Atp5f1b – ATP synthase subunit beta in Ictidomys tridecemlineatus [I3MLV3]

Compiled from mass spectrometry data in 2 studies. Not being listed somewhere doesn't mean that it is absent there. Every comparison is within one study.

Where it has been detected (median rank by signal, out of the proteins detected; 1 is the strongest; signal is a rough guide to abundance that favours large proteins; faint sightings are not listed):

- skeletal muscle fibers: #23 of 2600 (1 study)

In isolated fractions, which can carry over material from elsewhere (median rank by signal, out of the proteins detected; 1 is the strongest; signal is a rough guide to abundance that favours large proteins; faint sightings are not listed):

- heart, organelle-enriched fraction: #3 of 110 (1 study)
- quadriceps muscle, organelle-enriched fraction: #3 of 78 (1 study)